Proteins co-purifying with ligase-deficient TRIM25-R54P versus a TRIM25-knockout control in uninfected human 293T cells

The R54P substitution in the RING domain of the E3 ligase TRIM25 almost abolishes its ubiquitination activity. It is used as a 'substrate trap', because substrates are expected to stay bound to a ligase that cannot finish modifying them. TRIM25-knockout 293T cells were given doxycycline-inducible TRIM25-R54P, and TRIM25 was immunoprecipitated from them and from unreconstituted knockout cells. The cells were mock-infected.

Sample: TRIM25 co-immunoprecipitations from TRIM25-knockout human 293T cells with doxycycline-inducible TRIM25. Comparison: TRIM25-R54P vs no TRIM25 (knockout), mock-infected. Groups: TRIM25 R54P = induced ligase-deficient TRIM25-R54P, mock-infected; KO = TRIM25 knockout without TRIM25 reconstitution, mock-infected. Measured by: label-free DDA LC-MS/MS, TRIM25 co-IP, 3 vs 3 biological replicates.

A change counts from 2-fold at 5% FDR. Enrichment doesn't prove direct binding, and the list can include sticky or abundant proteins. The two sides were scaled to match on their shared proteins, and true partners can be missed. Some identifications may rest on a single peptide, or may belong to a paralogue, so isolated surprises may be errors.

Of 671 proteins compared, 54 were enriched.

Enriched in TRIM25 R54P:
gene	protein_name	fold	consistent_replicates
TRIM25	E3 ubiquitin/ISG15 ligase TRIM25	4900×	3/3
G3BP2	Ras GTPase-activating protein-binding protein 2	190×	3/3
G3BP1	Ras GTPase-activating protein-binding protein 1	75×	3/3
PABPC4	Polyadenylate-binding protein 4	61×	3/3
PABPC1	Polyadenylate-binding protein 1	46×	3/3
UPF1	Regulator of nonsense transcripts 1	41×	3/3
ZC3HAV1	Zinc finger CCCH-type antiviral protein 1	36×	3/3
RPL27	Large ribosomal subunit protein eL27	31×	3/3
LARP1	La-related protein 1	29×	3/3
RPLP0	Large ribosomal subunit protein uL10	28×	3/3
RPL36	Large ribosomal subunit protein eL36	26×	3/3
MOV10	Helicase MOV-10	20×	3/3
RPLP2	Large ribosomal subunit protein P2	16×	3/3
RPL12	Large ribosomal subunit protein uL11	15×	3/3
SSB	Lupus La protein	13×	3/3
RPL23A	Large ribosomal subunit protein uL23	13×	3/3
MRPL11	Large ribosomal subunit protein uL11m	12×	3/3
RPS3A	Small ribosomal subunit protein eS1	12×	3/3
DDX50	ATP-dependent RNA helicase DDX50	12×	3/3
RPL3	Large ribosomal subunit protein uL3	11×	3/3
NME1	Nucleoside diphosphate kinase A	11×	3/3
RPS12	Small ribosomal subunit protein eS12	11×	3/3
IGF2BP3	Insulin-like growth factor 2 mRNA-binding protein 3	11×	3/3
RPL18A	Large ribosomal subunit protein eL20	10×	3/3
SF3B4	Splicing factor 3B subunit 4	8.9×	3/3
H1-10	Histone H1.10	8.7×	3/3
RPS8	Small ribosomal subunit protein eS8	8.7×	3/3
RPL32	Large ribosomal subunit protein eL32	8.2×	3/3
DNAJA1	DnaJ homolog subfamily A member 1	8.1×	3/3
RPL7A	Large ribosomal subunit protein eL8	7.4×	3/3
DDX21	Nucleolar RNA helicase 2	7.4×	3/3
RPL14	Large ribosomal subunit protein eL14	7.3×	3/3
RPL29	Large ribosomal subunit protein eL29	7.1×	3/3
HSPA9	Stress-70 protein, mitochondrial	7.1×	3/3
RPL8	Large ribosomal subunit protein uL2	7×	3/3
GLYR1	Cytokine-like nuclear factor N-PAC	7×	3/3
RPL6	Large ribosomal subunit protein eL6	6.3×	3/3
RPL4	Large ribosomal subunit protein uL4	6.1×	3/3
RPS6	Small ribosomal subunit protein eS6	6.1×	3/3
RPL30	Large ribosomal subunit protein eL30	6.1×	3/3
RPL21	Large ribosomal subunit protein eL21	6×	3/3
RPL28	Large ribosomal subunit protein eL28	5.9×	3/3
MRPS25	Small ribosomal subunit protein mS25	5.3×	3/3
RPL10A	Large ribosomal subunit protein uL1	4.8×	3/3
RPL19	Large ribosomal subunit protein eL19	4.8×	3/3
YBX1	Y-box-binding protein 1	4.8×	3/3
HNRNPH1	Heterogeneous nuclear ribonucleoprotein H	4.3×	3/3
IGF2BP1	Insulin-like growth factor 2 mRNA-binding protein 1	4.1×	3/3
RPL13	Large ribosomal subunit protein eL13	3.7×	3/3

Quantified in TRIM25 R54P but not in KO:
gene_name	protein_name	replicates_detected
PURA	Transcriptional activator protein Pur-alpha	3/3
SMARCC1	SWI/SNF complex subunit SMARCC1	3/3
RACK1	Small ribosomal subunit protein RACK1	3/3
PRKRA	Interferon-inducible double-stranded RNA-dependent protein kinase activator A	3/3
RBM34	RNA-binding protein 34	3/3

G3BP2 and G3BP1 are the most enriched partners after the bait, followed by PABPC4, PABPC1 and UPF1. The antiviral protein ZAP (ZC3HAV1), a known TRIM25 cofactor, and its partner MOV10 are also strongly enriched. Numerous ribosomal proteins appear too, possibly bridged by RNA.